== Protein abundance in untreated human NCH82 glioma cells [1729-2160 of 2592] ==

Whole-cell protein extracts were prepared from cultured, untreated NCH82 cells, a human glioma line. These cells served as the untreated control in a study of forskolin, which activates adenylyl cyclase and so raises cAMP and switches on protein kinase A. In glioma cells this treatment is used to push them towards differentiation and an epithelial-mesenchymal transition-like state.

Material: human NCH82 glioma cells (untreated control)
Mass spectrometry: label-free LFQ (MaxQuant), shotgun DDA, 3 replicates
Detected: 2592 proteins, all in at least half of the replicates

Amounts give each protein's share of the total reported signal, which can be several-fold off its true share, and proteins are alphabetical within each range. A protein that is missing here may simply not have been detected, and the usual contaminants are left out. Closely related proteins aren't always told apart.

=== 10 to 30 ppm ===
Gene name	Description
AACS	Acetoacetyl-CoA synthetase
AAMDC	Mth938 domain-containing protein
ABCF1	ATP-binding cassette sub-family F member 1
ABHD14B	Putative protein-lysine deacylase ABHD14B
ABI1	Abl interactor 1
ACBD3	Golgi resident protein GCP60
ACOT8	Acyl-coenzyme A thioesterase 8
ACOX1	Peroxisomal acyl-coenzyme A oxidase 1
ACTR1B	Beta-centractin
ACY1	Aminoacylase-1
ADD1	Alpha-adducin
ADPGK	ADP-dependent glucokinase
AFG2A	ATPase family gene 2 protein homolog A
AIDA	Axin interactor, dorsalization-associated protein
AKT1	RAC-alpha serine/threonine-protein kinase
ALDH16A1	Aldehyde dehydrogenase family 16 member A1
ALG5	Dolichyl-phosphate beta-glucosyltransferase
ANKFY1	Rabankyrin-5
ANKLE2	Ankyrin repeat and LEM domain-containing protein 2
ANKRD28	Serine/threonine-protein phosphatase 6 regulatory ankyrin repeat subunit A
AP3D1	AP-3 complex subunit delta-1
APOBEC3C	DNA dC->dU-editing enzyme APOBEC-3C
APPL1	DCC-interacting protein 13-alpha
APRT	Adenine phosphoribosyltransferase
ARAF	Serine/threonine-protein kinase A-Raf
ARF5	ADP-ribosylation factor 5
ARFGEF1	Brefeldin A-inhibited guanine nucleotide-exchange protein 1
ARHGAP35	Rho GTPase-activating protein 35
ARHGEF7	Rho guanine nucleotide exchange factor 7
ASCC3	Activating signal cointegrator 1 complex subunit 3
ASF1B	Histone chaperone ASF1B
ATG7	Ubiquitin-like modifier-activating enzyme ATG7
ATP2C1	Calcium-transporting ATPase type 2C member 1
ATP6V1H	V-type proton ATPase subunit H
ATXN10	Ataxin-10
AVEN	Cell death regulator Aven
BAG2	BAG family molecular chaperone regulator 2
BCAR3	Breast cancer anti-estrogen resistance protein 3
BCL2L13	Bcl-2-like protein 13
BPNT1	3'(2'),5'-bisphosphate nucleotidase 1
BZW1	eIF5-mimic protein 2
BZW2	eIF5-mimic protein 1
C5orf22	UPF0489 protein C5orf22
C9orf78	Splicing factor C9orf78
CADM1	Cell adhesion molecule 1
CALR	Calreticulin
CASP8	Caspase-8
CBFB	Core-binding factor subunit beta
CBL	E3 ubiquitin-protein ligase CBL
CBS	Cystathionine beta-synthase
CCDC22	Coiled-coil domain-containing protein 22
CD2BP2	CD2 antigen cytoplasmic tail-binding protein 2
CDC123	Translation initiation factor eIF2 assembly protein
CDC73	Parafibromin
CDK5	Cyclin-dependent kinase 5
CHCHD3	MICOS complex subunit MIC19
CISD1	CDGSH iron-sulfur domain-containing protein 1
CLASP1	CLIP-associating protein 1
CLN5	Bis(monoacylglycero)phosphate synthase CLN5
CLPB	Mitochondrial disaggregase
CNOT3	CCR4-NOT transcription complex subunit 3
COPG2	Coatomer subunit gamma-2
COPS6	COP9 signalosome complex subunit 6
COX5B	Cytochrome c oxidase subunit 5B, mitochondrial
CPD	Carboxypeptidase D
CPS1	Carbamoyl-phosphate synthase [ammonia], mitochondrial
CPSF3	Cleavage and polyadenylation specificity factor subunit 3
CPSF4	Cleavage and polyadenylation specificity factor subunit 4
CRNKL1	Crooked neck-like protein 1
CSNK1D	Casein kinase I isoform delta
CSRP2	Cysteine and glycine-rich protein 2
CSTF3	Cleavage stimulation factor subunit 3
CTBP2	C-terminal-binding protein 2
CTNNBL1	Beta-catenin-like protein 1
CTSC	Dipeptidyl peptidase 1
CTTNBP2NL	CTTNBP2 N-terminal-like protein
CUL2	Cullin-2
DAD1	Dolichyl-diphosphooligosaccharide--protein glycosyltransferase subunit DAD1
DBR1	Lariat debranching enzyme
DCPS	m7GpppX diphosphatase
DCTD	Deoxycytidylate deaminase
DCTN1	Dynactin subunit 1
DCTN4	Dynactin subunit 4
DCXR	L-xylulose reductase
DDI2	Protein DDI1 homolog 2
DHCR7	7-dehydrocholesterol reductase
DHPS	Deoxyhypusine synthase
DHX16	Pre-mRNA-splicing factor ATP-dependent RNA helicase DHX16
DHX29	ATP-dependent RNA helicase DHX29
DNAAF5	Dynein axonemal assembly factor 5
DNAJB6/DNAJB3	DnaJ homolog subfamily B member 6
DNASE2	Deoxyribonuclease-2-alpha
DNM1	Dynamin-1
DOCK10	Dedicator of cytokinesis protein 10
DOK1	Docking protein 1
DPP9	Dipeptidyl peptidase 9
DST	Dystonin
DTX3L	E3 ubiquitin-protein ligase DTX3L
DUSP3	Dual specificity protein phosphatase 3
EBNA1BP2	Probable rRNA-processing protein EBP2
EBP	3-beta-hydroxysteroid-Delta(8),Delta(7)-isomerase
ECHDC1	Ethylmalonyl-CoA decarboxylase
EDC3	Enhancer of mRNA-decapping protein 3
EEFSEC	Selenocysteine-specific elongation factor
EIF2B5	Translation initiation factor eIF2B subunit epsilon
ELP2	Elongator complex protein 2
ENOPH1	Enolase-phosphatase E1
ERH	Enhancer of rudimentary homolog
ERI1	3'-5' exoribonuclease 1
ERLIN1	Erlin-1
EXOC1	Exocyst complex component 1
EXOC2	Exocyst complex component 2
EXOSC2	Exosome complex component RRP4
EXOSC3	Exosome complex component RRP40
EXOSC5	Exosome complex component RRP46
EXOSC6	Exosome complex component MTR3
EXOSC8	Exosome complex component RRP43
EXT2	Exostosin-2
FADS2	Acyl-CoA 6-desaturase
FAHD2A/FAHD2B	Oxaloacetate tautomerase FAHD2A, mitochondrial
FAM114A2	Protein FAM114A2
FAM120C	Constitutive coactivator of PPAR-gamma-like protein 2
FBXO38	F-box only protein 38
FECH	Ferrochelatase, mitochondrial
FLAD1	FAD synthase
FN3KRP	Ketosamine-3-kinase
FOXK1	Forkhead box protein K1
FOXRED1	FAD-dependent oxidoreductase domain-containing protein 1
FTSJ1	tRNA (cytidine(32)/guanosine(34)-2'-O)-methyltransferase
FUCA1	Tissue alpha-L-fucosidase
GAA	Lysosomal alpha-glucosidase
GALE	UDP-glucose 4-epimerase
GALNT10	Polypeptide N-acetylgalactosaminyltransferase 10
GALNT7	N-acetylgalactosaminyltransferase 7
GATAD2B	Transcriptional repressor p66-beta
GATD1	Glutamine amidotransferase-like class 1 domain-containing protein 1
GCSH	Glycine cleavage system H protein, mitochondrial
GFPT2	Glutamine--fructose-6-phosphate aminotransferase [isomerizing] 2
GGCX	Vitamin K-dependent gamma-carboxylase
GIPC1	PDZ domain-containing protein GIPC1
GLIPR2	Golgi-associated plant pathogenesis-related protein 1
GNB4	Guanine nucleotide-binding protein subunit beta-4
GNE	Bifunctional UDP-N-acetylglucosamine 2-epimerase/N-acetylmannosamine kinase
GNL1	Guanine nucleotide-binding protein-like 1
GNPNAT1	Glucosamine 6-phosphate N-acetyltransferase
GOLPH3/GOLPH3L	Golgi phosphoprotein 3
GPS1	COP9 signalosome complex subunit 1
GPT2	Alanine aminotransferase 2
GPX1	Glutathione peroxidase 1
GRHPR	Glyoxylate reductase/hydroxypyruvate reductase
GSK3B	Glycogen synthase kinase-3 beta
GSTO1	Glutathione S-transferase omega-1
GTF3C4	General transcription factor 3C polypeptide 4
HARS2	Histidine--tRNA ligase, mitochondrial
HBS1L	HBS1-like protein
HEBP1	Heme-binding protein 1
HERC4	Probable E3 ubiquitin-protein ligase HERC4
HMBS	Porphobilinogen deaminase
HMGCL	Hydroxymethylglutaryl-CoA lyase, mitochondrial
HPCAL1/HPCA	Hippocalcin-like protein 1
HPF1	Histone PARylation factor 1
HSPA4L	Heat shock 70 kDa protein 4L
IDH3B	Isocitrate dehydrogenase [NAD] subunit beta, mitochondrial
IDUA	Alpha-L-iduronidase
IFI35	Interferon-induced 35 kDa protein
IFT25	Intraflagellar transport protein 25 homolog
IGBP1	Immunoglobulin-binding protein 1
IGFBP7	Insulin-like growth factor-binding protein 7
INPPL1	Phosphatidylinositol 3,4,5-trisphosphate 5-phosphatase 2
IRF2BP1	Interferon regulatory factor 2-binding protein 1
IRF2BP2	Interferon regulatory factor 2-binding protein 2
IRGQ	Immunity-related GTPase family Q protein
ISG15	Ubiquitin-like protein ISG15
ITPA	Inosine triphosphate pyrophosphatase
IVD	Isovaleryl-CoA dehydrogenase, mitochondrial
KANK2	KN motif and ankyrin repeat domain-containing protein 2
KDM3B	Lysine-specific demethylase 3B
KIF2C	Kinesin-like protein KIF2C
KRT18	Keratin, type I cytoskeletal 18
KTN1	Kinectin
LACTB2	Endoribonuclease LACTB2
LARP4	La-related protein 4
LARS2	Leucine--tRNA ligase, mitochondrial
LNPK	Endoplasmic reticulum junction formation protein lunapark
LPCAT1	Lysophosphatidylcholine acyltransferase 1
LRRC8A	Volume-regulated anion channel subunit LRRC8A
LSM14A	Protein LSM14 homolog A
LUZP1	Leucine zipper protein 1
MACROD1	ADP-ribose glycohydrolase MACROD1
MAGED1	Melanoma-associated antigen D1
MALT1	Mucosa-associated lymphoid tissue lymphoma translocation protein 1
MAP1S	Microtubule-associated protein 1S
MAP2K1	Dual specificity mitogen-activated protein kinase kinase 1
MAP2K3	Dual specificity mitogen-activated protein kinase kinase 3
MAP2K4	Dual specificity mitogen-activated protein kinase kinase 4
MAP4K5	Mitogen-activated protein kinase kinase kinase kinase 5
MAPRE2	Microtubule-associated protein RP/EB family member 2
MBD3	Methyl-CpG-binding domain protein 3
ME2	NAD-dependent malic enzyme, mitochondrial
MED23	Mediator of RNA polymerase II transcription subunit 23
METTL3	N(6)-adenosine-methyltransferase catalytic subunit METTL3
MGST1	Microsomal glutathione S-transferase 1
MKI67	Proliferation marker protein Ki-67
MLKL	Mixed lineage kinase domain-like protein
MMP2	72 kDa type IV collagenase
MMUT	Methylmalonyl-CoA mutase, mitochondrial
MON2	Protein MON2 homolog
MORF4L2	Mortality factor 4-like protein 2
MPI	Mannose-6-phosphate isomerase
MRI1	Methylthioribose-1-phosphate isomerase
MRPL15	Large ribosomal subunit protein uL15m
MRPL19	Large ribosomal subunit protein bL19m
MRPL39	Large ribosomal subunit protein mL39
MRPL48	Large ribosomal subunit protein mL48
MRPS18A	Large ribosomal subunit protein mL66
MRPS18B	Small ribosomal subunit protein mS40
MRPS2	Small ribosomal subunit protein uS2m
MRPS31	Small ribosomal subunit protein mS31
MRPS35	Small ribosomal subunit protein mS35
MSI2	RNA-binding protein Musashi homolog 2
MSRB3	Methionine-R-sulfoxide reductase B3
MSTO1	Protein misato homolog 1
MTCH1	Mitochondrial carrier homolog 1
MTMR14	Phosphatidylinositol-3,5-bisphosphate 3-phosphatase MTMR14
MYL9	Myosin regulatory light polypeptide 9
MYO9B	Unconventional myosin-IXb
NAA30	N-alpha-acetyltransferase 30
NAGA	Alpha-N-acetylgalactosaminidase
NAPA	Alpha-soluble NSF attachment protein
NCBP2	Nuclear cap-binding protein subunit 2
NCKAP1	Nck-associated protein 1
NCL	Nucleolin
NCSTN	Nicastrin
NDUFA12	NADH dehydrogenase [ubiquinone] 1 alpha subcomplex subunit 12
NDUFAF3	NADH dehydrogenase [ubiquinone] 1 alpha subcomplex assembly factor 3
NDUFS2	NADH dehydrogenase [ubiquinone] iron-sulfur protein 2, mitochondrial
NDUFS7	NADH dehydrogenase [ubiquinone] iron-sulfur protein 7, mitochondrial
NENF	Neudesin
NEU1	Sialidase-1
NFKB1	Nuclear factor NF-kappa-B p105 subunit
NFS1	Cysteine desulfurase
NGDN	Neuroguidin
NIPSNAP3A	Protein NipSnap homolog 3A
NLE1	Notchless protein homolog 1
NOC3L	Nucleolar complex protein 3 homolog
NOL9	Polynucleotide 5'-hydroxyl-kinase NOL9
NOP2	28S rRNA (cytosine(4447)-C(5))-methyltransferase
NOTCH2	Neurogenic locus notch homolog protein 2
NR3C1	Glucocorticoid receptor
NSA2	Ribosome biogenesis protein NSA2 homolog
NSUN5	28S rRNA (cytosine-C(5))-methyltransferase
NUDT21	Cleavage and polyadenylation specificity factor subunit 5
NUDT3	Diphosphoinositol polyphosphate phosphohydrolase 1
NUP188	Nucleoporin NUP188
NUP88	Nuclear pore complex protein Nup88
OGFOD1	Prolyl 3-hydroxylase OGFOD1
OGFR	Opioid growth factor receptor
OSBPL11	Oxysterol-binding protein-related protein 11
OSTF1	Osteoclast-stimulating factor 1
PAAF1	Proteasomal ATPase-associated factor 1
PALS2	Protein PALS2
PARP4	Protein mono-ADP-ribosyltransferase PARP4
PAWR	PRKC apoptosis WT1 regulator protein
PC	Pyruvate carboxylase, mitochondrial
PDLIM2	PDZ and LIM domain protein 2
PDS5A	Sister chromatid cohesion protein PDS5 homolog A
PDXK	Pyridoxal kinase
PHC2	Polyhomeotic-like protein 2
PHF5A	PHD finger-like domain-containing protein 5A
PLAA	Phospholipase A-2-activating protein
PLXNB2	Plexin-B2
PNPLA6	Patatin-like phospholipase domain-containing protein 6
POLR1B	DNA-directed RNA polymerase I subunit RPA2
PPAT	Amidophosphoribosyltransferase
PPM1A	Protein phosphatase 1A
PPP1R10	Serine/threonine-protein phosphatase 1 regulatory subunit 10
PPP1R13L	RelA-associated inhibitor
PPP1R18	Phostensin
PPP4R1	Serine/threonine-protein phosphatase 4 regulatory subunit 1
PPP4R3A	Serine/threonine-protein phosphatase 4 regulatory subunit 3A
PRKAB1	5'-AMP-activated protein kinase subunit beta-1
PRKAG1	5'-AMP-activated protein kinase subunit gamma-1
PRKRA	Interferon-inducible double-stranded RNA-dependent protein kinase activator A
PRPS2	Ribose-phosphate pyrophosphokinase 2
PSMB2	Proteasome subunit beta type-2
PSMD8	26S proteasome non-ATPase regulatory subunit 8
PSME4	Proteasome activator complex subunit 4
PSMG2	Proteasome assembly chaperone 2
PTBP3	Polypyrimidine tract-binding protein 3
PTCD3	Small ribosomal subunit protein mS39
PTPN12	Tyrosine-protein phosphatase non-receptor type 12
PTPN2	Tyrosine-protein phosphatase non-receptor type 2
PTRH2	Peptidyl-tRNA hydrolase 2, mitochondrial
PURA	Transcriptional activator protein Pur-alpha
PWP2	Periodic tryptophan protein 2 homolog
PYCR3	Pyrroline-5-carboxylate reductase 3
Q6ZSR9	Uncharacterized protein FLJ45252
QDPR	Dihydropteridine reductase
QNG1	Queuosine 5'-phosphate N-glycosylase/hydrolase
QTRT1	Queuine tRNA-ribosyltransferase catalytic subunit 1
RAB1A	Ras-related protein Rab-1A
RAB34	Ras-related protein Rab-34
RAB35	Ras-related protein Rab-35
RABEPK	Rab9 effector protein with kelch motifs
RANBP3	Ran-binding protein 3
RBM15	RNA-binding protein 15
RBM42	RNA-binding protein 42
RCN2	Reticulocalbin-2
RELCH	RAB11-binding protein RELCH
RFC4	Replication factor C subunit 4
RHOT2	Mitochondrial Rho GTPase 2
RIC8A	Chaperone Ric-8A
RIN1	Ras and Rab interactor 1
RNASEH2C	Ribonuclease H2 subunit C
RNF114	E3 ubiquitin-protein ligase RNF114
RNF14	E3 ubiquitin-protein ligase RNF14
RNF2	E3 ubiquitin-protein ligase RING2
RNF25	E3 ubiquitin-protein ligase RNF25
RPF1	Ribosome production factor 1
RPL32	Large ribosomal subunit protein eL32
RPRD1B	Regulation of nuclear pre-mRNA domain-containing protein 1B
RPS23	Small ribosomal subunit protein uS12
RPS26/RPS26P11	Small ribosomal subunit protein eS26
RPS6KA3	Ribosomal protein S6 kinase alpha-3
RUNX2/RUNX3	Runt-related transcription factor 2
SACM1L	Phosphatidylinositol-3-phosphatase SAC1
SARS2	Serine--tRNA ligase, mitochondrial
SART1	U4/U6.U5 tri-snRNP-associated protein 1
SCRN2	Secernin-2
SCYL2	SCY1-like protein 2
SEC11A	Signal peptidase complex catalytic subunit SEC11A
SEC14L2	SEC14-like protein 2
SEC22B	Vesicle-trafficking protein SEC22b
SEC61A1/SEC61A2	Protein transport protein Sec61 subunit alpha isoform 1
SEH1L	Nucleoporin SEH1
SEL1L	Protein sel-1 homolog 1
SERPINB2	Plasminogen activator inhibitor 2
SETD3	Actin-histidine N-methyltransferase
SF3B5	Splicing factor 3B subunit 5
SGPL1	Sphingosine-1-phosphate lyase 1
SHC1	SHC-transforming protein 1
SLAIN2	SLAIN motif-containing protein 2
SLC25A11	Mitochondrial 2-oxoglutarate/malate carrier protein
SLC25A4	ADP/ATP translocase 1
SMAD4	Mothers against decapentaplegic homolog 4
SMAP1	Stromal membrane-associated protein 1
SMARCD1	SWI/SNF-related matrix-associated actin-dependent regulator of chromatin subfamily D member 1
SMC2	Structural maintenance of chromosomes protein 2
SMC4	Structural maintenance of chromosomes protein 4
SMN1	Survival motor neuron protein
SMPD1	Sphingomyelin phosphodiesterase
SNRPB2	U2 small nuclear ribonucleoprotein B''
SNX17	Sorting nexin-17
SNX27	Sorting nexin-27
SNX4	Sorting nexin-4
SOAT1	Sterol O-acyltransferase 1
SORBS2	Sorbin and SH3 domain-containing protein 2
SPAG9	C-Jun-amino-terminal kinase-interacting protein 4
SPTLC1	Serine palmitoyltransferase 1
SQOR	Sulfide:quinone oxidoreductase, mitochondrial
SRI	Sorcin
SRP19	Signal recognition particle 19 kDa protein
SRP9	Signal recognition particle 9 kDa protein
STAG2	Cohesin subunit SA-2
STAMBP	STAM-binding protein
STARD9	StAR-related lipid transfer protein 9
STIM1	Stromal interaction molecule 1
STK38	Serine/threonine-protein kinase 38
STRIP1	Striatin-interacting protein 1
STRN4	Striatin-4
SUN1	SUN domain-containing protein 1
SYNJ2	Synaptojanin-2
TACO1	Translational activator of cytochrome c oxidase 1
TAP1	Antigen peptide transporter 1
TBC1D13	TBC1 domain family member 13
TBC1D23	TBC1 domain family member 23
TBC1D5	TBC1 domain family member 5
TBC1D9B	TBC1 domain family member 9B
TCERG1	Transcription elongation regulator 1
TEX264	Testis-expressed protein 264
THUMPD1	THUMP domain-containing protein 1
TIA1	Cytotoxic granule associated RNA binding protein TIA1
TIAL1	Nucleolysin TIAR
TK1	Thymidine kinase, cytosolic
TM9SF1	Transmembrane 9 superfamily member 1
TMED4	Transmembrane emp24 domain-containing protein 4
TMED8	Protein TMED8
TMEM33	Transmembrane protein 33
TNS1	Tensin-1
TOE1	Target of EGR1 protein 1
TOP2B	DNA topoisomerase 2-beta
TP53RK	EKC/KEOPS complex subunit TP53RK
TPBG	Trophoblast glycoprotein
TRAFD1	TRAF-type zinc finger domain-containing protein 1
TRIM32	E3 ubiquitin-protein ligase TRIM32
TRIO	Triple functional domain protein
TRMT1	tRNA (guanine(26)-N(2))-dimethyltransferase
TRMT5	tRNA (guanine(37)-N(1))-methyltransferase
TSEN34	tRNA-splicing endonuclease subunit Sen34
TTC4	Tetratricopeptide repeat protein 4
UBA3	NEDD8-activating enzyme E1 catalytic subunit
UBA7	Ubiquitin-like modifier-activating enzyme 7
UBE2H	Ubiquitin-conjugating enzyme E2 H
UBE2K	Ubiquitin-conjugating enzyme E2 K
UBE4A	Ubiquitin conjugation factor E4 A
UBP1	Upstream-binding protein 1
UBXN6	UBX domain-containing protein 6
UCK2	Uridine-cytidine kinase 2
UNC119B	Protein unc-119 homolog B
UQCRFS1/UQCRFS1P1	Cytochrome b-c1 complex subunit Rieske, mitochondrial
USP19	Ubiquitin carboxyl-terminal hydrolase 19
UTP15	U3 small nucleolar RNA-associated protein 15 homolog
UTP4	U3 small nucleolar RNA-associated protein 4 homolog
VPS18	Vacuolar protein sorting-associated protein 18 homolog
VPS26B	Vacuolar protein sorting-associated protein 26B
VPS35	Vacuolar protein sorting-associated protein 35
VPS50	Syndetin
WASL	Actin nucleation-promoting factor WASL
WDR18	WD repeat-containing protein 18
WDR26	WD repeat-containing protein 26
WNT5A	Protein Wnt-5a
XPO5	Exportin-5
XRN1	5'-3' exoribonuclease 1
YAP1	Transcriptional coactivator YAP1
YLPM1	YLP motif-containing protein 1
YTHDC2	3'-5' RNA helicase YTHDC2
YWHAH	14-3-3 protein eta
ZC3H14	Zinc finger CCCH domain-containing protein 14
ZFPL1	Zinc finger protein-like 1
ZNF148	Zinc finger protein 148
ZNF326	DBIRD complex subunit ZNF326
ZNF346	Zinc finger protein 346